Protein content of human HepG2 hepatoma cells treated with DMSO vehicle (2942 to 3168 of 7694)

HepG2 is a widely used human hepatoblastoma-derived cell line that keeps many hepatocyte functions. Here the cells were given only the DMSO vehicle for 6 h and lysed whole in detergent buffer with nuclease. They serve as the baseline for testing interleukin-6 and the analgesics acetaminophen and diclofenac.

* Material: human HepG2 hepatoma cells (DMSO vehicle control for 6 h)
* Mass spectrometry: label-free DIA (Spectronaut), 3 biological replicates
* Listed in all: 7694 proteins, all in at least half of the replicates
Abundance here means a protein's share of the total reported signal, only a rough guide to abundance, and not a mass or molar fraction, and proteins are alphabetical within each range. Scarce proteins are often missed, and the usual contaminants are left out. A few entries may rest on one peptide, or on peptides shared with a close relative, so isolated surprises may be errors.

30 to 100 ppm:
* Aladin (AAAS)
* ATP-binding cassette sub-family F member 3 (ABCF3)
* Malonate--CoA ligase ACSF3, mitochondrial (ACSF3)
* 1-acyl-sn-glycerol-3-phosphate acyltransferase epsilon (AGPAT5)
* Axin interactor, dorsalization-associated protein (AIDA)
* Adenylate kinase isoenzyme 6 (AK6)
* Aldo-keto reductase family 1 member C4 (AKR1C4)
* Aldehyde dehydrogenase family 3 member B1 (ALDH3B1)
* RNA helicase aquarius (AQR)
* Rho GTPase-activating protein 35 (ARHGAP35)
* Set1/Ash2 histone methyltransferase complex subunit ASH2 (ASH2L)
* BAR/IMD domain-containing adapter protein 2 (BAIAP2)
* Nuclear nucleic acid-binding protein C1D (C1D)
* Glycoprotein-N-acetylgalactosamine 3-beta-galactosyltransferase 1 (C1GALT1)
* Calmodulin-regulated spectrin-associated protein 3 (CAMSAP3)
* Macrophage-capping protein (CAPG)
* Calpain-7 (CAPN7)
* Chromobox protein homolog 1 (CBX1)
* Coiled-coil domain-containing protein 137 (CCDC137)
* Coiled-coil domain-containing protein 22 (CCDC22)
* Coiled-coil domain-containing protein 50 (CCDC50)
* Coiled-coil domain-containing protein 97 (CCDC97)
* Cyclin-dependent kinase 12 (CDK12)
* CGG triplet repeat-binding protein 1 (CGGBP1)
* Small ribosomal subunit protein mS37 (CHCHD1)
* Clusterin (CLU)
* Citramalyl-CoA lyase, mitochondrial (CLYBL)
* Conserved oligomeric Golgi complex subunit 6 (COG6)
* COP9 signalosome complex subunit 7a (COPS7A)
* Carboxypeptidase Q (CPQ)
* CWF19-like protein 1 (CWF19L1)
* Cytochrome P450 4F11 (CYP4F11)
* Cytochrome P450 4F2 (CYP4F2)
* Dynactin subunit 2 (DCTN2)
* Probable ATP-dependent RNA helicase DDX49 (DDX49)
* ATP-dependent RNA helicase DDX50 (DDX50)
* ATP-dependent RNA helicase DDX54 (DDX54)
* Ribonuclease 3 (DROSHA)
* EH domain-containing protein 4 (EHD4)
* Eukaryotic translation initiation factor 4E type 2 (EIF4E2)
* Exosome complex component RRP43 (EXOSC8)
* Protein FAM8A1 (FAM8A1)
* Flotillin-2 (FLOT2)
* Formin-like protein 2 (FMNL2)
* Fibronectin type III domain-containing protein 3B (FNDC3B)
* Glutamyl-tRNA(Gln) amidotransferase subunit B, mitochondrial (GATB)
* Grancalcin (GCA)
* DNA replication complex GINS protein PSF1 (GINS1)
* BLOC-2 complex member HPS6 (HPS6)
* Isocitrate dehydrogenase [NAD] subunit gamma, mitochondrial (IDH3G)
* Immunity-related GTPase family Q protein (IRGQ)
* Protein jagunal homolog 1 (JAGN1)
* Kinesin-like protein KIF21A (KIF21A)
* Kinesin-like protein KIF22 (KIF22)
* Kinesin light chain 2 (KLC2)
* Lysine-rich nucleolar protein 1 (KNOP1)
* Laminin subunit beta-2 (LAMB2)
* LanC-like protein 2 (LANCL2)
* Leucine-rich repeat and WD repeat-containing protein 1 (LRWD1)
* Melanoma-associated antigen D1 (MAGED1)
* Lysosomal alpha-mannosidase (MAN2B1)
* Microtubule-associated protein 1B (MAP1B)
* Muscleblind-like protein 2 (MBNL2)
* Mitochondrial fission factor (MFF)
* Glutathione S-transferase 3, mitochondrial (MGST3)
* Large ribosomal subunit protein bL28m (MRPL28)
* Small ribosomal subunit protein uS12m (MRPS12)
* Metallothionein-2 (MT2A)
* Mitochondrial amidoxime reducing component 2 (MTARC2)
* Poly(A) RNA polymerase, mitochondrial (MTPAP)
* NBAS subunit of NRZ tethering complex (NBAS)
* NADH dehydrogenase [ubiquinone] 1 beta subcomplex subunit 6 (NDUFB6)
* Deaminated glutathione amidase (NIT1)
* Nucleolar complex protein 4 homolog (NOC4L)
* 28S rRNA (cytosine-C(5))-methyltransferase (NSUN5)
* Prolyl 3-hydroxylase OGFOD1 (OGFOD1)
* ORM1-like protein 2 (ORMDL2)
* Sister chromatid cohesion protein PDS5 homolog A (PDS5A)
* Gastricsin (PGC)
* DNA-directed RNA polymerases I, II, and III subunit RPABC4 (POLR2K)
* DNA-directed RNA polymerase III subunit RPC1 (POLR3A)
* RING-type E3 ubiquitin-protein ligase PPIL2 (PPIL2)
* Serine/threonine-protein phosphatase 1 regulatory subunit 10 (PPP1R10)
* Prosaposin (PSAP)
* Proteasome activator complex subunit 4 (PSME4)
* Periodic tryptophan protein 2 homolog (PWP2)
* RNA-binding protein 28 (RBM28)
* RNA-binding protein 42 (RBM42)
* RNA-binding protein 5 (RBM5)
* RNA exonuclease 4 (REXO4)
* GTP-binding protein Rheb (RHEB)
* Chaperone Ric-8A (RIC8A)
* Ribonucleoside-diphosphate reductase subunit M2 B (RRM2B)
* Histone deacetylase complex subunit SAP130 (SAP130)
* Epimerase family protein SDR39U1 (SDR39U1)
* Superkiller complex protein 2 (SKIC2)
* SAFB-like transcription modulator (SLTM)
* Stromal membrane-associated protein 1 (SMAP1)
* SWI/SNF-related matrix-associated actin-dependent regulator of chromatin subfamily D member 1 (SMARCD1)
* 28S rRNA (uridine-N(3))-methyltransferase (SPOUT1)
* STAM-binding protein (STAMBP)
* Serine/threonine-protein kinase 4 (STK4)
* Syntaxin-7 (STX7)
* ATP-dependent RNA helicase SUPV3L1, mitochondrial (SUPV3L1)
* Protein SYS1 homolog (SYS1)
* Tax1-binding protein 3 (TAX1BP3)
* TBC1 domain family member 5 (TBC1D5)
* Ribosome quality control complex subunit TCF25 (TCF25)
* Thymidine kinase, cytosolic (TK1)
* Trafficking protein particle complex subunit 12 (TRAPPC12)
* Triple QxxK/R motif-containing protein (TRIQK)
* Ubiquitin-protein ligase E3A (UBE3A)
* Ubiquitin-like domain-containing CTD phosphatase 1 (UBLCP1)
* Ubiquitin carboxyl-terminal hydrolase 16 (USP16)
* Vitamin K epoxide reductase complex subunit 1 (VKORC1)
* Vesicle transport through interaction with t-SNAREs homolog 1B (VTI1B)
* von Willebrand factor A domain-containing protein 8 (VWA8)
* WD repeat and HMG-box DNA-binding protein 1 (WDHD1)
* Protein YIF1A (YIF1A)
* YTH domain-containing family protein 1 (YTHDF1)
* Transcriptional repressor protein YY1 (YY1)
* Zinc finger CCCH domain-containing protein 18 (ZC3H18)
* Zinc finger matrin-type protein 2 (ZMAT2)
* Zinc finger protein 512 (ZNF512)

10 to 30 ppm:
* ATP-binding cassette sub-family B member 10, mitochondrial (ABCB10)
* GDP-Man:Man(3)GlcNAc(2)-PP-Dol alpha-1,2-mannosyltransferase (ALG11)
* E3 ubiquitin-protein ligase AMFR (AMFR)
* Rabankyrin-5 (ANKFY1)
* ATPase family AAA domain-containing protein 2 (ATAD2)
* Aurora kinase A (AURKA)
* BRISC and BRCA1-A complex member 2 (BABAM2)
* Chromobox protein homolog 8 (CBX8)
* Cyclin-dependent kinase 5 (CDK5)
* Mitochondrial tRNA methylthiotransferase CDK5RAP1 (CDK5RAP1)
* Centrosomal protein of 89 kDa (CEP89)
* Cilia- and flagella-associated protein 298 (CFAP298)
* Cholinephosphotransferase 1 (CHPT1)
* Cystathionine gamma-lyase (CTH)
* DDB1- and CUL4-associated factor 13 (DCAF13)
* Probable ATP-dependent RNA helicase DDX41 (DDX41)
* DENN domain-containing protein 1A (DENND1A)
* Dihydroorotate dehydrogenase (quinone), mitochondrial (DHODH)
* Dematin (DMTN)
* Dipeptidyl peptidase 9 (DPP9)
* Dual specificity protein phosphatase 12 (DUSP12)
* Engulfment and cell motility protein 2 (ELMO2)
* Transcription and mRNA export factor ENY2 (ENY2)
* General transcription and DNA repair factor IIH helicase subunit XPD (ERCC2)
* Protein FAM32A (FAM32A)
* FH1/FH2 domain-containing protein 1 (FHOD1)
* Formin-binding protein 1-like (FNBP1L)
* Cyclin-G-associated kinase (GAK)
* Geminin (GMNN)
* Glutathione peroxidase 7 (GPX7)
* Immunoglobulin-binding protein 1 (IGBP1)
* Inverted formin-2 (INF2)
* Jupiter microtubule associated homolog 1 (JPT1)
* Uncharacterized protein KIAA1143 (KIAA1143)
* Sickle tail protein homolog (KIAA1217)
* Kinesin-like protein KIF2C (KIF2C)
* Importin subunit alpha-5 (KPNA1)
* La-related protein 7 (LARP7)
* LLGL scribble cell polarity complex component 2 (LLGL2)
* LYR motif-containing protein 4 (LYRM4)
* rRNA methyltransferase 3, mitochondrial (MRM3)
* Large ribosomal subunit protein bL20m (MRPL20)
* ATP synthase F(0) complex subunit 8 (MT-ATP8)
* Translation initiation factor IF-2, mitochondrial (MTIF2)
* Unconventional myosin-Id (MYO1D)
* Nucleus accumbens-associated protein 1 (NACC1)
* SH2/SH3 adapter protein NCK1 (NCK1)
* Protein NDRG1 (NDRG1)
* Nitric oxide synthase-interacting protein (NOSIP)
* Cytosolic 5'-nucleotidase 3A (NT5C3A)
* Dynamin-like GTPase OPA1, mitochondrial (OPA1)
* OTU domain-containing protein 4 (OTUD4)
* Polyhomeotic-like protein 2 (PHC2)
* Phosphatidylinositol 4-kinase type 2-alpha (PI4K2A)
* GPI-anchor transamidase component PIGS (PIGS)
* Phospholipid phosphatase 3 (PLPP3)
* RNA-binding protein PNO1 (PNO1)
* Pogo transposable element with ZNF domain (POGZ)
* Protein phosphatase 1A (PPM1A)
* Proteasome subunit beta type-8 (PSMB8)
* Prostaglandin reductase 1 (PTGR1)
* Protein tyrosine phosphatase type IVA 1 (PTP4A1)
* Tyrosine-protein phosphatase non-receptor type 12 (PTPN12)
* Sulfhydryl oxidase 2 (QSOX2)
* Rab-like protein 3 (RABL3)
* Ras-related protein Rap-2b (RAP2B)
* Rap guanine nucleotide exchange factor 6 (RAPGEF6)
* RNA-binding protein with multiple splicing (RBPMS)
* E3 ubiquitin-protein ligase RING2 (RNF2)
* E3 ubiquitin-protein ligase RNF213 (RNF213)
* Retrotransposon Gag-like protein 8C (RTL8C)
* Secretory carrier-associated membrane protein 2 (SCAMP2)
* Sec1 family domain-containing protein 2 (SCFD2)
* Sentrin-specific protease 3 (SENP3)
* Septin-6 (SEPTIN6)
* SLAIN motif-containing protein 2 (SLAIN2)
* Solute carrier family 22 member 3 (SLC22A3)
* Zinc transporter ZIP11 (SLC39A11)
* Anion exchange protein 2 (SLC4A2)
* High affinity cationic amino acid transporter 1 (SLC7A1)
* Protein spinster homolog 1 (SPNS1)
* Sequestosome-1 (SQSTM1)
* Striatin-4 (STRN4)
* Small ubiquitin-related modifier 2 (SUMO2)
* SUN domain-containing protein 2 (SUN2)
* E3 ubiquitin-protein ligase synoviolin (SYVN1)
* Phosphatidate cytidylyltransferase, mitochondrial (TAMM41)
* Antigen peptide transporter 1 (TAP1)
* TBC1 domain family member 20 (TBC1D20)
* Transmembrane protein 120A (TMEM120A)
* Transmembrane protein 245 (TMEM245)
* Transmembrane protein 41A (TMEM41A)
* Thiol S-methyltransferase TMT1B (TMT1B)
* Testis-specific Y-encoded-like protein 1 (TSPYL1)
* Protein unc-119 homolog B (UNC119B)
* Cytochrome b-c1 complex subunit 7 (UQCRB)
* Vacuolar protein-sorting-associated protein 36 (VPS36)
* WD repeat and FYVE domain-containing protein 1 (WDFY1)
* WD repeat-containing protein 3 (WDR3)
* Zinc finger CCCH domain-containing protein 14 (ZC3H14)
* Zinc finger protein 512B (ZNF512B)
* Zinc finger protein 593 (ZNF593)
* ZZ-type zinc finger-containing protein 3 (ZZZ3)